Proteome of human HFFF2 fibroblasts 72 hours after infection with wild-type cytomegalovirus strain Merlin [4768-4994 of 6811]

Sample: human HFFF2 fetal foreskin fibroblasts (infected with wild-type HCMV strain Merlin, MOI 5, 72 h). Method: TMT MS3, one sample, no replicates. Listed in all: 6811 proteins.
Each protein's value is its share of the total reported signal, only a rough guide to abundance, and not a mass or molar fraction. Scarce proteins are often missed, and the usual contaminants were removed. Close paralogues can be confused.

Gene,Accession,Name,Organism,Amount (ppm)
UNC13B,O14795,Protein unc-13 homolog B,Homo sapiens,32
NBEAL1,Q6ZS30,Neurobeachin-like protein 1,Homo sapiens,32
INO80,Q9ULG1,Chromatin-remodeling ATPase INO80,Homo sapiens,32
PTPN13,Q12923,Tyrosine-protein phosphatase non-receptor type 13,Homo sapiens,32
WASHC2C,Q9Y4E1,WASH complex subunit 2C,Homo sapiens,32
GPATCH11,Q8N954,G patch domain-containing protein 11,Homo sapiens,32
PPP2R2D,Q66LE6,Serine/threonine-protein phosphatase 2A 55 kDa regulatory subunit B delta isoform,Homo sapiens,32
NELFE,P18615,Negative elongation factor E,Homo sapiens,32
PSMB10,P40306,Proteasome subunit beta type-10,Homo sapiens,32
RHOT1,Q8IXI2,Mitochondrial Rho GTPase 1,Homo sapiens,32
TRAM1,Q15629,Translocating chain-associated membrane protein 1,Homo sapiens,32
IPO8,O15397,Importin-8,Homo sapiens,32
SRC,P12931,Proto-oncogene tyrosine-protein kinase Src,Homo sapiens,32
PHF21A,Q96BD5,PHD finger protein 21A,Homo sapiens,32
NDST1,P52848,Bifunctional heparan sulfate N-deacetylase/N-sulfotransferase 1,Homo sapiens,32
TTC5,Q8N0Z6,Tetratricopeptide repeat protein 5,Homo sapiens,32
CDKAL1,Q5VV42,Threonylcarbamoyladenosine tRNA methylthiotransferase,Homo sapiens,32
SRBD1,Q8N5C6,S1 RNA-binding domain-containing protein 1,Homo sapiens,32
TINF2,Q9BSI4,TERF1-interacting nuclear factor 2,Homo sapiens,32
SLC27A1,Q6PCB7,Long-chain fatty acid transport protein 1,Homo sapiens,32
ERCC5,P28715,DNA excision repair protein ERCC-5,Homo sapiens,32
MGAT4B,Q9UQ53,"Alpha-1,3-mannosyl-glycoprotein 4-beta-N-acetylglucosaminyltransferase B",Homo sapiens,32
DHX40,Q8IX18,Probable ATP-dependent RNA helicase DHX40,Homo sapiens,32
PIH1D1,Q9NWS0,PIH1 domain-containing protein 1,Homo sapiens,32
MRTFB,Q9ULH7,Myocardin-related transcription factor B,Homo sapiens,32
NDRG2,Q9UN36,Protein NDRG2,Homo sapiens,32
ARSJ,Q5FYB0,Arylsulfatase J,Homo sapiens,32
DENND1A,Q8TEH3,DENN domain-containing protein 1A,Homo sapiens,32
PODXL,O00592,Podocalyxin,Homo sapiens,32
CEP350,Q5VT06,Centrosome-associated protein 350,Homo sapiens,32
TMEM87B,Q96K49,Transmembrane protein 87B,Homo sapiens,32
RNF181,Q9P0P0,E3 ubiquitin-protein ligase RNF181,Homo sapiens,32
SLC43A2,Q8N370,Large neutral amino acids transporter small subunit 4,Homo sapiens,31
KAT7,O95251,Histone acetyltransferase KAT7,Homo sapiens,31
TLE3,Q04726,Transducin-like enhancer protein 3,Homo sapiens,31
MB21D2,Q8IYB1,Nucleotidyltransferase MB21D2,Homo sapiens,31
UBE2L6,O14933,Ubiquitin/ISG15-conjugating enzyme E2 L6,Homo sapiens,31
CHCHD2,Q9Y6H1,Coiled-coil-helix-coiled-coil-helix domain-containing protein 2,Homo sapiens,31
PHAF1,Q9BSU1,Phagosome assembly factor 1,Homo sapiens,31
TRAPPC1,Q9Y5R8,Trafficking protein particle complex subunit 1,Homo sapiens,31
DPP8,Q6V1X1,Dipeptidyl peptidase 8,Homo sapiens,31
ASB6,Q9NWX5,Ankyrin repeat and SOCS box protein 6,Homo sapiens,31
MBOAT2,Q6ZWT7,Membrane-bound glycerophospholipid O-acyltransferase 2,Homo sapiens,31
GSE1,Q14687,Genetic suppressor element 1,Homo sapiens,31
R3HCC1,Q9Y3T6,R3H and coiled-coil domain-containing protein 1,Homo sapiens,31
HAUS1,Q96CS2,HAUS augmin-like complex subunit 1,Homo sapiens,31
NTMT1,Q9BV86,N-terminal Xaa-Pro-Lys N-methyltransferase 1,Homo sapiens,31
LXN,Q9BS40,Latexin,Homo sapiens,31
SYTL2,Q9HCH5,Synaptotagmin-like protein 2,Homo sapiens,31
TSPAN13,O95857,Tetraspanin-13,Homo sapiens,31
LLPH,Q9BRT6,Protein LLP homolog,Homo sapiens,31
BCORL1,Q5H9F3,BCL-6 corepressor-like protein 1,Homo sapiens,31
SGCD,Q92629,Delta-sarcoglycan,Homo sapiens,31
FARS2,O95363,"Phenylalanine--tRNA ligase, mitochondrial",Homo sapiens,31
ARHGDIB,P52566,Rho GDP-dissociation inhibitor 2,Homo sapiens,31
ECD,O95905,Protein ecdysoneless homolog,Homo sapiens,31
POLR2M,P0CAP2,DNA-directed RNA polymerase II subunit GRINL1A,Homo sapiens,31
AVL9,Q8NBF6,Late secretory pathway protein AVL9 homolog,Homo sapiens,31
RIOX2,Q8IUF8,Ribosomal oxygenase 2,Homo sapiens,31
AP1S1,P61966,AP-1 complex subunit sigma-1A,Homo sapiens,31
INTS6,Q9UL03,Integrator complex subunit 6,Homo sapiens,31
SPAG5,Q96R06,Sperm-associated antigen 5,Homo sapiens,31
LRRC42,Q9Y546,Leucine-rich repeat-containing protein 42,Homo sapiens,31
PHACTR2,O75167,Phosphatase and actin regulator 2,Homo sapiens,31
TBC1D7,Q9P0N9,TBC1 domain family member 7,Homo sapiens,31
MRPL23,Q16540,Large ribosomal subunit protein uL23m,Homo sapiens,31
MED22,Q15528,Mediator of RNA polymerase II transcription subunit 22,Homo sapiens,31
MSRA,Q9UJ68,Mitochondrial peptide methionine sulfoxide reductase,Homo sapiens,31
PPAN,Q9NQ55,Suppressor of SWI4 1 homolog,Homo sapiens,31
MYO19,Q96H55,Unconventional myosin-XIX,Homo sapiens,31
FAM120B,Q96EK7,Constitutive coactivator of peroxisome proliferator-activated receptor gamma,Homo sapiens,31
NCKIPSD,Q9NZQ3,NCK-interacting protein with SH3 domain,Homo sapiens,31
ABCB10,Q9NRK6,"ATP-binding cassette sub-family B member 10, mitochondrial",Homo sapiens,31
CISD3,P0C7P0,"CDGSH iron-sulfur domain-containing protein 3, mitochondrial",Homo sapiens,31
ABHD11,Q8NFV4,sn-1-specific diacylglycerol lipase ABHD11,Homo sapiens,31
ARL6,Q9H0F7,ADP-ribosylation factor-like protein 6,Homo sapiens,31
TMEM237,Q96Q45,Transmembrane protein 237,Homo sapiens,31
STARD13,Q9Y3M8,StAR-related lipid transfer protein 13,Homo sapiens,31
WAC,Q9BTA9,WW domain-containing adapter protein with coiled-coil,Homo sapiens,31
MAST4,O15021,Microtubule-associated serine/threonine-protein kinase 4,Homo sapiens,31
GAS6,Q14393,Growth arrest-specific protein 6,Homo sapiens,31
MAD2L1,Q13257,Mitotic spindle assembly checkpoint protein MAD2A,Homo sapiens,31
BORCS7,Q96B45,BLOC-1-related complex subunit 7,Homo sapiens,31
NECTIN2,Q92692,Nectin-2,Homo sapiens,30
MTERF4,Q7Z6M4,"Transcription termination factor 4, mitochondrial",Homo sapiens,30
RAPGEF1,Q13905,Rap guanine nucleotide exchange factor 1,Homo sapiens,30
GPRIN1,Q7Z2K8,G protein-regulated inducer of neurite outgrowth 1,Homo sapiens,30
SLC25A46,Q96AG3,Mitochondrial outer membrane protein SLC25A46,Homo sapiens,30
ISG20L2,Q9H9L3,Interferon-stimulated 20 kDa exonuclease-like 2,Homo sapiens,30
RUNX3,Q13761,Runt-related transcription factor 3,Homo sapiens,30
CDYL,Q9Y232,Chromodomain Y-like protein,Homo sapiens,30
NLRX1,Q86UT6,NLR family member X1,Homo sapiens,30
AGO4,Q9HCK5,Protein argonaute-4,Homo sapiens,30
NCK2,O43639,Cytoplasmic protein NCK2,Homo sapiens,30
TMEM185B,Q9H7F4,Transmembrane protein 185B,Homo sapiens,30
CFAP20,Q9Y6A4,Cilia- and flagella-associated protein 20,Homo sapiens,30
SELENOS,Q9BQE4,Selenoprotein S,Homo sapiens,30
RAB4A,P20338,Ras-related protein Rab-4A,Homo sapiens,30
EXOSC5,Q9NQT4,Exosome complex component RRP46,Homo sapiens,30
LIN7A,O14910,Protein lin-7 homolog A,Homo sapiens,30
EPB41L1,Q9H4G0,Band 4.1-like protein 1,Homo sapiens,30
PACS1,Q6VY07,Phosphofurin acidic cluster sorting protein 1,Homo sapiens,30
MRPS18B,Q9Y676,Small ribosomal subunit protein mS40,Homo sapiens,30
POLR2G,P62487,DNA-directed RNA polymerase II subunit RPB7,Homo sapiens,30
FCF1,Q9Y324,rRNA-processing protein FCF1 homolog,Homo sapiens,30
AGT,P01019,Angiotensinogen,Homo sapiens,30
FKBPL,Q9UIM3,FK506-binding protein-like,Homo sapiens,30
CREB1,P16220,Cyclic AMP-responsive element-binding protein 1,Homo sapiens,30
PLD3,Q8IV08,5'-3' exonuclease PLD3,Homo sapiens,30
ABRACL,Q9P1F3,Costars family protein ABRACL,Homo sapiens,30
DAAM1,Q9Y4D1,Disheveled-associated activator of morphogenesis 1,Homo sapiens,30
NAGLU,P54802,Alpha-N-acetylglucosaminidase,Homo sapiens,30
RAD1,O60671,Cell cycle checkpoint protein RAD1,Homo sapiens,30
CCNG1,P51959,Cyclin-G1,Homo sapiens,30
STK38L,Q9Y2H1,Serine/threonine-protein kinase 38-like,Homo sapiens,30
C11orf54,Q9H0W9,Ester hydrolase C11orf54,Homo sapiens,30
B4GALT1,P15291,"Beta-1,4-galactosyltransferase 1",Homo sapiens,30
C3orf38,Q5JPI3,Uncharacterized protein C3orf38,Homo sapiens,30
WDR89,Q96FK6,WD repeat-containing protein 89,Homo sapiens,30
TCF25,Q9BQ70,Ribosome quality control complex subunit TCF25,Homo sapiens,30
TSC22D4,Q9Y3Q8,TSC22 domain family protein 4,Homo sapiens,30
DPCD,Q9BVM2,Protein DPCD,Homo sapiens,30
HERPUD1,Q15011,Homocysteine-responsive endoplasmic reticulum-resident ubiquitin-like domain member 1 protein,Homo sapiens,30
RBMX2,Q9Y388,"RNA-binding motif protein, X-linked 2",Homo sapiens,30
GLT8D1,Q68CQ7,Glycosyltransferase 8 domain-containing protein 1,Homo sapiens,30
MTA3,Q9BTC8,Metastasis-associated protein MTA3,Homo sapiens,30
PYCR3,Q53H96,Pyrroline-5-carboxylate reductase 3,Homo sapiens,30
CCL5,P13501,C-C motif chemokine 5,Homo sapiens,30
LIMK1,P53667,LIM domain kinase 1,Homo sapiens,30
APBB1,O00213,Amyloid beta precursor protein binding family B member 1,Homo sapiens,30
CRELD1,Q96HD1,Protein disulfide isomerase CRELD1,Homo sapiens,30
MRPL54,Q6P161,Large ribosomal subunit protein mL54,Homo sapiens,30
PITPNM1,O00562,Membrane-associated phosphatidylinositol transfer protein 1,Homo sapiens,30
BID,P55957,BH3-interacting domain death agonist,Homo sapiens,30
APOO,Q9BUR5,MICOS complex subunit MIC26,Homo sapiens,30
LAMTOR3,Q9UHA4,Ragulator complex protein LAMTOR3,Homo sapiens,30
FAM83D,Q9H4H8,Protein FAM83D,Homo sapiens,30
NME7,Q9Y5B8,Nucleoside diphosphate kinase homolog 7,Homo sapiens,30
PUM2,Q8TB72,Pumilio homolog 2,Homo sapiens,30
CSNK1D,P48730,Casein kinase I isoform delta,Homo sapiens,29
TMCC1,O94876,Transmembrane and coiled-coil domains protein 1,Homo sapiens,29
DHFR,P00374,Dihydrofolate reductase,Homo sapiens,29
GCFC2,P16383,Intron Large complex component GCFC2,Homo sapiens,29
KNSTRN,Q9Y448,Small kinetochore-associated protein,Homo sapiens,29
ERCC1,P07992,DNA excision repair protein ERCC-1,Homo sapiens,29
PSMB8,P28062,Proteasome subunit beta type-8,Homo sapiens,29
EMC10,Q5UCC4,ER membrane protein complex subunit 10,Homo sapiens,29
PTRH1,Q86Y79,Peptidyl-tRNA hydrolase,Homo sapiens,29
SERINC3,Q13530,Serine incorporator 3,Homo sapiens,29
PTGR2,Q8N8N7,Prostaglandin reductase 2,Homo sapiens,29
HMG20A,Q9NP66,High mobility group protein 20A,Homo sapiens,29
RNF2,Q99496,E3 ubiquitin-protein ligase RING2,Homo sapiens,29
TMEM123,Q8N131,Porimin,Homo sapiens,29
RNF31,Q96EP0,E3 ubiquitin-protein ligase RNF31,Homo sapiens,29
SRD5A3,Q9H8P0,Polyprenal reductase,Homo sapiens,29
CNST,Q6PJW8,Consortin,Homo sapiens,29
INPP5K,Q9BT40,Inositol polyphosphate 5-phosphatase K,Homo sapiens,29
DDX59,Q5T1V6,Probable ATP-dependent RNA helicase DDX59,Homo sapiens,29
PLCH1,Q4KWH8,"1-phosphatidylinositol 4,5-bisphosphate phosphodiesterase eta-1",Homo sapiens,29
POLR2F,P61218,"DNA-directed RNA polymerases I, II, and III subunit RPABC2",Homo sapiens,29
C1R,P00736,Complement C1r subcomponent,Homo sapiens,29
NUDT1,P36639,Oxidized purine nucleoside triphosphate hydrolase,Homo sapiens,29
TRMU,O75648,Mitochondrial tRNA-specific 2-thiouridylase 1,Homo sapiens,29
DNPH1,O43598,5-hydroxymethyl-dUMP N-hydrolase,Homo sapiens,29
PAN3,Q58A45,PAN2-PAN3 deadenylation complex subunit PAN3,Homo sapiens,29
MET,P08581,Hepatocyte growth factor receptor,Homo sapiens,29
UL14,Q6SWB7,Uncharacterized protein UL14,Human cytomegalovirus,29
ACE,P12821,Angiotensin-converting enzyme,Homo sapiens,29
SGSM3,Q96HU1,Small G protein signaling modulator 3,Homo sapiens,29
LETMD1,Q6P1Q0,LETM1 domain-containing protein 1,Homo sapiens,29
PTGS2,P35354,Prostaglandin G/H synthase 2,Homo sapiens,29
SERPINB7,O75635,Serpin B7,Homo sapiens,29
HMGN4,O00479,High mobility group nucleosome-binding domain-containing protein 4,Homo sapiens,29
HDHD3,Q9BSH5,Haloacid dehalogenase-like hydrolase domain-containing protein 3,Homo sapiens,29
US18,F5HE69,Transmembrane protein US18,Human cytomegalovirus,29
SDHAF2,Q9NX18,"Succinate dehydrogenase assembly factor 2, mitochondrial",Homo sapiens,29
ING1,Q9UK53,Inhibitor of growth protein 1,Homo sapiens,29
SLBP,Q14493,Histone RNA hairpin-binding protein,Homo sapiens,29
COA4,Q9NYJ1,"Cytochrome c oxidase assembly factor 4 homolog, mitochondrial",Homo sapiens,29
MRPL20,Q9BYC9,Large ribosomal subunit protein bL20m,Homo sapiens,29
FANCI,Q9NVI1,Fanconi anemia group I protein,Homo sapiens,29
TXNL4A,P83876,Thioredoxin-like protein 4A,Homo sapiens,29
PLCG2,P16885,"1-phosphatidylinositol 4,5-bisphosphate phosphodiesterase gamma-2",Homo sapiens,29
GTSE1,Q9NYZ3,G2 and S phase-expressed protein 1,Homo sapiens,29
WARS2,Q9UGM6,"Tryptophan--tRNA ligase, mitochondrial",Homo sapiens,29
C6orf47,O95873,Uncharacterized protein C6orf47,Homo sapiens,29
SMYD5,Q6GMV2,Protein-lysine N-trimethyltransferase SMYD5,Homo sapiens,29
ZNF148,Q9UQR1,Zinc finger protein 148,Homo sapiens,29
MAST2,Q6P0Q8,Microtubule-associated serine/threonine-protein kinase 2,Homo sapiens,29
RRM2B,Q7LG56,Ribonucleoside-diphosphate reductase subunit M2 B,Homo sapiens,29
R3HDM1,Q15032,R3H domain-containing protein 1,Homo sapiens,29
ST6GAL1,P15907,"Beta-galactoside alpha-2,6-sialyltransferase 1",Homo sapiens,29
WDR4,P57081,tRNA (guanine-N(7)-)-methyltransferase non-catalytic subunit WDR4,Homo sapiens,29
GPRASP2,Q96D09,G-protein coupled receptor-associated sorting protein 2,Homo sapiens,29
SP100,P23497,Nuclear autoantigen Sp-100,Homo sapiens,29
MRGBP,Q9NV56,MRG/MORF4L-binding protein,Homo sapiens,29
STON1,Q9Y6Q2,Stonin-1,Homo sapiens,29
SDCBP,O00560,Syntenin-1,Homo sapiens,29
TRAPPC5,Q8IUR0,Trafficking protein particle complex subunit 5,Homo sapiens,29
MPP1,Q00013,55 kDa erythrocyte membrane protein,Homo sapiens,29
SLFN11,Q7Z7L1,Schlafen family member 11,Homo sapiens,29
AGA,P20933,N(4)-(beta-N-acetylglucosaminyl)-L-asparaginase,Homo sapiens,29
MRPL19,P49406,Large ribosomal subunit protein bL19m,Homo sapiens,29
MDP1,Q86V88,Magnesium-dependent phosphatase 1,Homo sapiens,28
CLSTN1,O94985,Calsyntenin-1,Homo sapiens,28
B4GALT4,O60513,"Beta-1,4-galactosyltransferase 4",Homo sapiens,28
CCDC90B,Q9GZT6,"Coiled-coil domain-containing protein 90B, mitochondrial",Homo sapiens,28
THBS3,P49746,Thrombospondin-3,Homo sapiens,28
TNFRSF10D,Q9UBN6,Tumor necrosis factor receptor superfamily member 10D,Homo sapiens,28
IFT74,Q96LB3,Intraflagellar transport protein 74 homolog,Homo sapiens,28
MXRA8,Q9BRK3,Matrix remodeling-associated protein 8,Homo sapiens,28
ROMO1,P60602,Reactive oxygen species modulator 1,Homo sapiens,28
WNT5B,Q9H1J7,Protein Wnt-5b,Homo sapiens,28
NADK2,Q4G0N4,"NAD kinase 2, mitochondrial",Homo sapiens,28
TAF3,Q5VWG9,Transcription initiation factor TFIID subunit 3,Homo sapiens,28
OSBPL2,Q9H1P3,Oxysterol-binding protein-related protein 2,Homo sapiens,28
NME6,O75414,Nucleoside diphosphate kinase 6,Homo sapiens,28
TBCK,Q8TEA7,TBC domain-containing protein kinase-like protein,Homo sapiens,28
SNRK,Q9NRH2,SNF-related serine/threonine-protein kinase,Homo sapiens,28
KCTD9,Q7L273,BTB/POZ domain-containing protein KCTD9,Homo sapiens,28
THUMPD3,Q9BV44,tRNA (guanine(6)-N(2))-methyltransferase THUMP3,Homo sapiens,28
PARS2,Q7L3T8,"Probable proline--tRNA ligase, mitochondrial",Homo sapiens,28
CCDC168,Q8NDH2,Leucine-rich repeat transmembrane protein CCDC168,Homo sapiens,28
SRGAP1,Q7Z6B7,SLIT-ROBO Rho GTPase-activating protein 1,Homo sapiens,28
TOE1,Q96GM8,Target of EGR1 protein 1,Homo sapiens,28
MIER3,Q7Z3K6,Mesoderm induction early response protein 3,Homo sapiens,28
PRPF38A,Q8NAV1,Pre-mRNA-splicing factor 38A,Homo sapiens,28